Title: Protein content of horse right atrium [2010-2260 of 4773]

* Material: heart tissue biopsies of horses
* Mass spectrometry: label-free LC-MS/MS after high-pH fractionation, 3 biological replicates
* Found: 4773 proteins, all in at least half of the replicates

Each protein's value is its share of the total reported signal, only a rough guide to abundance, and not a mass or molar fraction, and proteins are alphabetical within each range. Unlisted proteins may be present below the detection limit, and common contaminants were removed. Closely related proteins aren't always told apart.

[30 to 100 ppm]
{"Gene name": "ABHD14B", "Name": "abhydrolase domain containing 14B"}
{"Gene name": "ABRAXAS2", "Name": "family with sequence similarity 175, member B"}
{"Gene name": "ACAA1", "Name": "acetyl-CoA acyltransferase 1"}
{"Gene name": "ACAT2", "Name": "acetyl-CoA acetyltransferase 2"}
{"Gene name": "ACBD3", "Name": "acyl-CoA binding domain containing 3"}
{"Gene name": "ACSL6", "Name": "acyl-CoA synthetase long-chain family member 6"}
{"Gene name": "ACTR10", "Name": "actin-related protein 10 homolog (S. cerevisiae)"}
{"Gene name": "ADAL", "Name": "adenosine deaminase-like"}
{"Gene name": "ADI1", "Name": "acireductone dioxygenase 1"}
{"Gene name": "AKAP9", "Name": "Uncharacterized protein"}
{"Gene name": "ANP32B", "Name": "acidic (leucine-rich) nuclear phosphoprotein 32 family, member B"}
{"Gene name": "AOC3", "Name": "Amine oxidase"}
{"Gene name": "ARFGAP2", "Name": "ADP-ribosylation factor GTPase activating protein 2"}
{"Gene name": "ARPP19", "Name": "Uncharacterized protein"}
{"Gene name": "ARRB1", "Name": "arrestin, beta 1"}
{"Gene name": "ART4", "Name": "ADP-ribosyltransferase 4 (Dombrock blood group)"}
{"Gene name": "ATP1A3", "Name": "ATPase, Na+/K+ transporting, alpha 3 polypeptide"}
{"Gene name": "BDH2", "Name": "3-hydroxybutyrate dehydrogenase, type 2"}
{"Gene name": "C14orf180", "Name": "chromosome 14 open reading frame 180"}
{"Gene name": "C2orf88", "Name": "chromosome 2 open reading frame 88"}
{"Gene name": "C8A", "Name": "complement component 8, alpha polypeptide"}
{"Gene name": "CAPZB", "Name": "capping protein (actin filament) muscle Z-line, beta"}
{"Gene name": "CAV3", "Name": "caveolin 3"}
{"Gene name": "CD2AP", "Name": "CD2-associated protein"}
{"Gene name": "CD93", "Name": "CD93 molecule"}
{"Gene name": "CDH19", "Name": "cadherin 19, type 2"}
{"Gene name": "CHMP4B", "Name": "charged multivesicular body protein 4B"}
{"Gene name": "CNTFR", "Name": "ciliary neurotrophic factor receptor"}
{"Gene name": "COA7", "Name": "cytochrome c oxidase assembly factor 7 (putative)"}
{"Gene name": "CPOX", "Name": "coproporphyrinogen oxidase"}
{"Gene name": "CSAD", "Name": "cysteine sulfinic acid decarboxylase"}
{"Gene name": "CTNNA3", "Name": "Uncharacterized protein"}
{"Gene name": "DBN1", "Name": "drebrin 1"}
{"Gene name": "DCAF8", "Name": "Uncharacterized protein"}
{"Gene name": "DCTN4", "Name": "dynactin 4 (p62)"}
{"Gene name": "DDO", "Name": "D-aspartate oxidase"}
{"Gene name": "DERA", "Name": "deoxyribose-phosphate aldolase (putative)"}
{"Gene name": "DIP2B", "Name": "DIP2 disco-interacting protein 2 homolog B (Drosophila)"}
{"Gene name": "DNAJC8", "Name": "DnaJ (Hsp40) homolog, subfamily C, member 8"}
{"Gene name": "DRG1", "Name": "Uncharacterized protein"}
{"Gene name": "ECHDC1", "Name": "enoyl CoA hydratase domain containing 1"}
{"Gene name": "EDC4", "Name": "enhancer of mRNA decapping 4"}
{"Gene name": "EIF2B1", "Name": "eukaryotic translation initiation factor 2B, subunit 1 alpha, 26kDa"}
{"Gene name": "EIF4A3", "Name": "eukaryotic translation initiation factor 4A3"}
{"Gene name": "ENSECAG00000001276", "Name": "Uncharacterized protein"}
{"Gene name": "ENSECAG00000004763", "Name": "Uncharacterized protein"}
{"Gene name": "ENSECAG00000006792", "Name": "MACRO domain containing 1"}
{"Gene name": "ENSECAG00000007049", "Name": "Uncharacterized protein"}
{"Gene name": "ENSECAG00000007830", "Name": ""}
{"Gene name": "ENSECAG00000008248", "Name": "catenin (cadherin-associated protein), alpha 3"}
{"Gene name": "ENSECAG00000009892", "Name": "Uncharacterized protein"}
{"Gene name": "ENSECAG00000011080", "Name": "Uncharacterized protein"}
{"Gene name": "ENSECAG00000011203", "Name": "Uncharacterized protein"}
{"Gene name": "ENSECAG00000016960", "Name": "Uncharacterized protein"}
{"Gene name": "ENSECAG00000020136", "Name": "Uncharacterized protein"}
{"Gene name": "ENSECAG00000021404", "Name": "Uncharacterized protein"}
{"Gene name": "EPM2AIP1", "Name": "Equus caballus EPM2A (laforin) interacting protein 1 (EPM2AIP1), mRNA."}
{"Gene name": "ERC1", "Name": "ELKS/RAB6-interacting/CAST family member 1"}
{"Gene name": "ETF1", "Name": "eukaryotic translation termination factor 1"}
{"Gene name": "FAM151B", "Name": "family with sequence similarity 151, member B"}
{"Gene name": "FAM171A1", "Name": "family with sequence similarity 171, member A1"}
{"Gene name": "FAM185A", "Name": "family with sequence similarity 185, member A"}
{"Gene name": "FKBP5", "Name": "FK506 binding protein 5"}
{"Gene name": "FNTA", "Name": "Uncharacterized protein"}
{"Gene name": "FUK", "Name": "fucokinase"}
{"Gene name": "FUNDC1", "Name": "FUN14 domain containing 1"}
{"Gene name": "GABARAPL2", "Name": "GABA(A) receptor-associated protein-like 2"}
{"Gene name": "GATB", "Name": "glutamyl-tRNA(Gln) amidotransferase, subunit B"}
{"Gene name": "GCN1", "Name": "GCN1 general control of amino-acid synthesis 1-like 1 (yeast)"}
{"Gene name": "GLUL", "Name": "glutamate-ammonia ligase"}
{"Gene name": "GMDS", "Name": "GDP-mannose 4,6-dehydratase"}
{"Gene name": "GNG7", "Name": "guanine nucleotide binding protein (G protein), gamma 7"}
{"Gene name": "GUK1", "Name": "guanylate kinase 1"}
{"Gene name": "H6PD", "Name": "hexose-6-phosphate dehydrogenase (glucose 1-dehydrogenase)"}
{"Gene name": "HOMER1", "Name": "homer homolog 1 (Drosophila)"}
{"Gene name": "HS1BP3", "Name": "HCLS1 binding protein 3"}
{"Gene name": "HTATIP2", "Name": "HIV-1 Tat interactive protein 2, 30kDa"}
{"Gene name": "IFIT5", "Name": "interferon-induced protein with tetratricopeptide repeats 5"}
{"Gene name": "INPP5A", "Name": "inositol polyphosphate-5-phosphatase, 40kDa"}
{"Gene name": "IPO7", "Name": "importin 7"}
{"Gene name": "ISCU", "Name": "iron-sulfur cluster assembly enzyme"}
{"Gene name": "ISYNA1", "Name": "inositol-3-phosphate synthase 1"}
{"Gene name": "ITGAV", "Name": "integrin, alpha V"}
{"Gene name": "ITIH5", "Name": "inter-alpha-trypsin inhibitor heavy chain family, member 5"}
{"Gene name": "KHDRBS1", "Name": "KH domain containing, RNA binding, signal transduction associated 1"}
{"Gene name": "KIF13B", "Name": "kinesin family member 13B"}
{"Gene name": "L1CAM", "Name": "L1 cell adhesion molecule"}
{"Gene name": "LAMP1", "Name": "lysosomal-associated membrane protein 1"}
{"Gene name": "LANCL2", "Name": "LanC lantibiotic synthetase component C-like 2 (bacterial)"}
{"Gene name": "LARP1", "Name": "La ribonucleoprotein domain family, member 1"}
{"Gene name": "LCMT1", "Name": "leucine carboxyl methyltransferase 1"}
{"Gene name": "LNPEP", "Name": "leucyl/cystinyl aminopeptidase"}
{"Gene name": "LYRM1", "Name": "LYR motif-containing protein 1-like protein"}
{"Gene name": "MAP2", "Name": "microtubule-associated protein 2"}
{"Gene name": "MESD", "Name": "mesoderm development candidate 2"}
{"Gene name": "MRPL1", "Name": "mitochondrial ribosomal protein L1"}
{"Gene name": "MRPL11", "Name": "mitochondrial ribosomal protein L11"}
{"Gene name": "MRPL18", "Name": "mitochondrial ribosomal protein L18"}
{"Gene name": "MRPL38", "Name": "mitochondrial ribosomal protein L38"}
{"Gene name": "MRPL39", "Name": "mitochondrial ribosomal protein L39"}
{"Gene name": "MRPL4", "Name": "mitochondrial ribosomal protein L4"}
{"Gene name": "MRPL49", "Name": "mitochondrial ribosomal protein L49"}
{"Gene name": "MRPL9", "Name": "mitochondrial ribosomal protein L9"}
{"Gene name": "MRPS15", "Name": "mitochondrial ribosomal protein S15"}
{"Gene name": "MRRF", "Name": "Mitochondrial ribosome-recycling factor-like protein"}
{"Gene name": "MSI2", "Name": "musashi RNA-binding protein 2"}
{"Gene name": "MSRA", "Name": "methionine sulfoxide reductase A"}
{"Gene name": "MTCH1", "Name": "mitochondrial carrier 1"}
{"Gene name": "MYH10", "Name": "myosin, heavy chain 10, non-muscle"}
{"Gene name": "NCALD", "Name": "neurocalcin delta"}
{"Gene name": "NCBP2", "Name": "nuclear cap binding protein subunit 2, 20kDa"}
{"Gene name": "NCKAP1", "Name": "NCK-associated protein 1"}
{"Gene name": "NDUFAF6", "Name": "NADH dehydrogenase (ubiquinone) complex I, assembly factor 6"}
{"Gene name": "NENF", "Name": "neudesin neurotrophic factor"}
{"Gene name": "NIPSNAP3A", "Name": "nipsnap homolog 3A (C. elegans)"}
{"Gene name": "NIT1", "Name": "nitrilase 1"}
{"Gene name": "NLN", "Name": "neurolysin (metallopeptidase M3 family)"}
{"Gene name": "NT5C2", "Name": "5-nucleotidase, cytosolic II"}
{"Gene name": "NUDT21", "Name": "nudix (nucleoside diphosphate linked moiety X)-type motif 21"}
{"Gene name": "PDCL3", "Name": "Phosducin-like protein 3-like protein"}
{"Gene name": "PEX19", "Name": "peroxisomal biogenesis factor 19"}
{"Gene name": "PFDN4", "Name": "prefoldin subunit 4"}
{"Gene name": "PHLDB1", "Name": "pleckstrin homology-like domain, family B, member 1"}
{"Gene name": "PHYHD1", "Name": "phytanoyl-CoA dioxygenase domain containing 1"}
{"Gene name": "PKP2", "Name": "plakophilin 2"}
{"Gene name": "PLCB3", "Name": "phospholipase C, beta 3 (phosphatidylinositol-specific)"}
{"Gene name": "PLD3", "Name": "phospholipase D family, member 3"}
{"Gene name": "PPCS", "Name": "phosphopantothenoylcysteine synthetase"}
{"Gene name": "PPME1", "Name": "protein phosphatase methylesterase 1"}
{"Gene name": "PPP1CA", "Name": "protein phosphatase 1, catalytic subunit, alpha isozyme"}
{"Gene name": "PPP2R5D", "Name": "protein phosphatase 2, regulatory subunit B, delta"}
{"Gene name": "PPP2R5E", "Name": "protein phosphatase 2, regulatory subunit B, epsilon isoform"}
{"Gene name": "PRDX4", "Name": "peroxiredoxin 4"}
{"Gene name": "PRODH", "Name": "Uncharacterized protein"}
{"Gene name": "PTGFRN", "Name": "prostaglandin F2 receptor inhibitor"}
{"Gene name": "PTPMT1", "Name": "protein tyrosine phosphatase, mitochondrial 1"}
{"Gene name": "QKI", "Name": "protein quaking"}
{"Gene name": "QRSL1", "Name": "glutaminyl-tRNA synthase (glutamine-hydrolyzing)-like 1"}
{"Gene name": "RAB11FIP5", "Name": "RAB11 family interacting protein 5 (class I)"}
{"Gene name": "RAB12", "Name": "RAB12, member RAS oncogene family"}
{"Gene name": "RAB3GAP1", "Name": "RAB3 GTPase activating protein subunit 1 (catalytic)"}
{"Gene name": "RAB8A", "Name": "RAB8A, member RAS oncogene family"}
{"Gene name": "RABEP1", "Name": "rabaptin, RAB GTPase binding effector protein 1"}
{"Gene name": "RELA", "Name": "v-rel avian reticuloendotheliosis viral oncogene homolog A"}
{"Gene name": "REXO2", "Name": "RNA exonuclease 2"}
{"Gene name": "RFTN1", "Name": "raftlin, lipid raft linker 1"}
{"Gene name": "RMDN3", "Name": "regulator of microtubule dynamics 3"}
{"Gene name": "ROMO1", "Name": "reactive oxygen species modulator 1"}
{"Gene name": "RPL38", "Name": "ribosomal protein L38"}
{"Gene name": "RPS27L", "Name": "40S ribosomal protein S27"}
{"Gene name": "RRP12", "Name": "ribosomal RNA processing 12 homolog (S. cerevisiae)"}
{"Gene name": "SAE1", "Name": "SUMO1 activating enzyme subunit 1"}
{"Gene name": "SART3", "Name": "squamous cell carcinoma antigen recognized by T cells 3"}
{"Gene name": "SAT2", "Name": "spermidine/spermine N1-acetyltransferase family member 2"}
{"Gene name": "SCAMP3", "Name": "secretory carrier membrane protein 3"}
{"Gene name": "SCFD2", "Name": "sec1 family domain containing 2"}
{"Gene name": "SF3A3", "Name": "splicing factor 3a, subunit 3, 60kDa"}
{"Gene name": "SH3GLB2", "Name": "SH3-domain GRB2-like endophilin B2"}
{"Gene name": "SH3PXD2B", "Name": "SH3 and PX domains 2B"}
{"Gene name": "SIRT2", "Name": "sirtuin 2"}
{"Gene name": "SIRT3", "Name": "sirtuin 3"}
{"Gene name": "SKIV2L", "Name": "superkiller viralicidic activity 2-like (S. cerevisiae)"}
{"Gene name": "SLC29A1", "Name": "solute carrier family 29 (equilibrative nucleoside transporter), member 1"}
{"Gene name": "SLC2A4", "Name": "solute carrier family 2 (facilitated glucose transporter), member 4"}
{"Gene name": "SNRPD3", "Name": "small nuclear ribonucleoprotein D3 polypeptide 18kDa"}
{"Gene name": "SNTB2", "Name": "syntrophin, beta 2 (dystrophin-associated protein A1, 59kDa, basic component 2)"}
{"Gene name": "SQRDL", "Name": "Uncharacterized protein"}
{"Gene name": "SQSTM1", "Name": "sequestosome 1"}
{"Gene name": "SRA1", "Name": "steroid receptor RNA activator 1"}
{"Gene name": "STAT1", "Name": "signal transducer and activator of transcription 1, 91kDa"}
{"Gene name": "SUPT5H", "Name": "suppressor of Ty 5 homolog (S. cerevisiae)"}
{"Gene name": "SYNE1", "Name": "spectrin repeat containing, nuclear envelope 1"}
{"Gene name": "SYNPO2L", "Name": "synaptopodin 2-like"}
{"Gene name": "TARDBP", "Name": "Uncharacterized protein"}
{"Gene name": "TESC", "Name": "tescalcin"}
{"Gene name": "TMED9", "Name": "Uncharacterized protein"}
{"Gene name": "TMEM205", "Name": "transmembrane protein 205"}
{"Gene name": "TOLLIP", "Name": "toll interacting protein"}
{"Gene name": "TOMM20", "Name": "translocase of outer mitochondrial membrane 20 homolog (yeast)"}
{"Gene name": "TPM4", "Name": "tropomyosin 4"}
{"Gene name": "TRIM54", "Name": "tripartite motif containing 54"}
{"Gene name": "TSTA3", "Name": "tissue specific transplantation antigen P35B"}
{"Gene name": "TTC1", "Name": "tetratricopeptide repeat domain 1"}
{"Gene name": "TUBGCP3", "Name": "tubulin, gamma complex associated protein 3"}
{"Gene name": "TXLNG", "Name": "taxilin gamma"}
{"Gene name": "TXNDC12", "Name": "thioredoxin domain containing 12 (endoplasmic reticulum)"}
{"Gene name": "U2AF2", "Name": "U2 small nuclear RNA auxiliary factor 2"}
{"Gene name": "UBA5", "Name": "Uncharacterized protein"}
{"Gene name": "UBXN1", "Name": "UBX domain protein 1"}
{"Gene name": "UFL1", "Name": "UFM1-specific ligase 1"}
{"Gene name": "VPS13D", "Name": "vacuolar protein sorting 13 homolog D (S. cerevisiae)"}
{"Gene name": "VPS26B", "Name": "vacuolar protein sorting 26 homolog B (S. pombe)"}
{"Gene name": "VPS28", "Name": "vacuolar protein sorting 28 homolog (S. cerevisiae)"}
{"Gene name": "VPS4B", "Name": "vacuolar protein sorting 4 homolog B (S. cerevisiae)"}
{"Gene name": "VWA8", "Name": "von Willebrand factor A domain containing 8"}
{"Gene name": "WBP2", "Name": "WW domain binding protein 2"}

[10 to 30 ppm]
{"Gene": "ACYP1", "Name": "acylphosphatase 1, erythrocyte (common) type"}
{"Gene": "ADSS", "Name": "Adenylosuccinate synthetase"}
{"Gene": "AIMP2", "Name": "aminoacyl tRNA synthetase complex-interacting multifunctional protein 2"}
{"Gene": "AKT2", "Name": "v-akt murine thymoma viral oncogene homolog 2"}
{"Gene": "ATG3", "Name": "autophagy related 3"}
{"Gene": "ATP6V0A1", "Name": "ATPase, H+ transporting, lysosomal V0 subunit a1"}
{"Gene": "BRD4", "Name": "bromodomain containing 4"}
{"Gene": "CARNS1", "Name": "carnosine synthase 1"}
{"Gene": "CDK5", "Name": "cyclin-dependent kinase 5"}
{"Gene": "COMMD3", "Name": "COMM domain containing 3"}
{"Gene": "COTL1", "Name": "coactosin-like F-actin binding protein 1"}
{"Gene": "EIF4E3", "Name": "eukaryotic translation initiation factor 4E family member 3"}
{"Gene": "ENSECAG00000015214", "Name": "Golgi SNAP receptor complex member 2"}
{"Gene": "F12", "Name": "coagulation factor XII (Hageman factor)"}
{"Gene": "FAM172A", "Name": "family with sequence similarity 172, member A"}
{"Gene": "GALT", "Name": "galactose-1-phosphate uridylyltransferase"}
{"Gene": "GBP2", "Name": "guanylate binding protein 2, interferon-inducible"}
{"Gene": "HECTD1", "Name": "HECT domain containing E3 ubiquitin protein ligase 1"}
{"Gene": "HHATL", "Name": "hedgehog acyltransferase-like"}
{"Gene": "HIGD1A", "Name": "HIG1 domain family member 1A-like protein"}
{"Gene": "IP6K3", "Name": "inositol hexakisphosphate kinase 3"}
{"Gene": "LRSAM1", "Name": "leucine rich repeat and sterile alpha motif containing 1"}
{"Gene": "MCFD2", "Name": "multiple coagulation factor deficiency 2"}
{"Gene": "MCTS1", "Name": "malignant T cell amplified sequence 1"}
{"Gene": "METAP2", "Name": "methionyl aminopeptidase 2"}
{"Gene": "MIA3", "Name": "melanoma inhibitory activity family, member 3"}
{"Gene": "MRPS25", "Name": "mitochondrial ribosomal protein S25"}
{"Gene": "MRPS34", "Name": "mitochondrial ribosomal protein S34"}
{"Gene": "NARFL", "Name": "nuclear prelamin A recognition factor-like"}
{"Gene": "OSGEP", "Name": "O-sialoglycoprotein endopeptidase"}
{"Gene": "PCNP", "Name": "PEST proteolytic signal containing nuclear protein"}
{"Gene": "PPP2R3A", "Name": "protein phosphatase 2, regulatory subunit B, alpha"}
{"Gene": "PPP2R5A", "Name": "Uncharacterized protein"}
{"Gene": "PRKAA1", "Name": "Equus caballus protein kinase, AMP-activated, alpha 1 catalytic subunit (PRKAA1), mRNA."}
{"Gene": "PRRC2C", "Name": "proline-rich coiled-coil 2C"}
{"Gene": "PSMB8", "Name": "proteasome (prosome, macropain) subunit, beta type, 8"}
{"Gene": "PYCR3", "Name": "pyrroline-5-carboxylate reductase-like"}
{"Gene": "RHOG", "Name": "ras homolog family member G"}
{"Gene": "RPL36A", "Name": "ribosomal protein L36a-like"}
{"Gene": "RRAD", "Name": "Ras-related associated with diabetes"}
{"Gene": "SCRN3", "Name": "secernin 3"}
{"Gene": "SEPHS1", "Name": "selenophosphate synthetase 1"}
{"Gene": "SNRNP200", "Name": "small nuclear ribonucleoprotein 200kDa (U5)"}
{"Gene": "SNRPA", "Name": "small nuclear ribonucleoprotein polypeptide A"}
{"Gene": "SNRPG", "Name": "small nuclear ribonucleoprotein polypeptide G"}
{"Gene": "SNX7", "Name": "sorting nexin 7"}
{"Gene": "STK26", "Name": "Uncharacterized protein"}
{"Gene": "SUPV3L1", "Name": "suppressor of var1, 3-like 1 (S. cerevisiae)"}
{"Gene": "SZRD1", "Name": "SUZ RNA binding domain containing 1"}
{"Gene": "TAMM41", "Name": "TAM41, mitochondrial translocator assembly and maintenance protein, homolog (S. cerevisiae)"}
{"Gene": "THRAP3", "Name": "thyroid hormone receptor associated protein 3"}
{"Gene": "THYN1", "Name": "thymocyte nuclear protein 1"}
{"Gene": "UFM1", "Name": "ubiquitin-fold modifier 1"}
{"Gene": "WDR37", "Name": "WD repeat domain 37"}
{"Gene": "WNK1", "Name": "WNK lysine deficient protein kinase 1"}